# MPO1, 2-hydroxy-palmitic acid dioxygenase MPO1 in Saccharomyces cerevisiae

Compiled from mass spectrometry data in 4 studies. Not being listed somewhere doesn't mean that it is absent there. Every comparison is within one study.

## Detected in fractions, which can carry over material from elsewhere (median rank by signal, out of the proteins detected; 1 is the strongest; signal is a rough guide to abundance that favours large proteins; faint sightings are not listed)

• cultured cells, mitochondria — no. 1200 of 4100 (1 study)

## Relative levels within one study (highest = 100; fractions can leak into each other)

• fractions of cultured cells: ER membranes, Rtn1 immunoisolation 100, carbonate-washed membranes 23, crude membranes 9, whole 4

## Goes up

• mitochondria isolated from Saccharomyces cerevisiae YPH499 cells | 37 °C vs 23 °C in wild type | 1.5-fold (n=4)

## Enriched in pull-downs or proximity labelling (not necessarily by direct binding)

• anti-FLAG pull-downs from lysed mitochondria of Saccharomyces cerevisiae | Phb2-FLAG pull-down vs untagged wild-type control, LDS elution | quantified only in Phb2-FLAG (n=3)

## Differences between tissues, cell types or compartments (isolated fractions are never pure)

• Saccharomyces cerevisiae cells expressing Elo3 bait grown in SCD complete medium | Elo3-isolated ER membranes vs whole cell lysate | 32-fold higher (n=3)
• Saccharomyces cerevisiae cells expressing Rtn1 bait grown in SCD complete medium | Rtn1-isolated ER membranes vs whole cell lysate | 25-fold higher (n=3)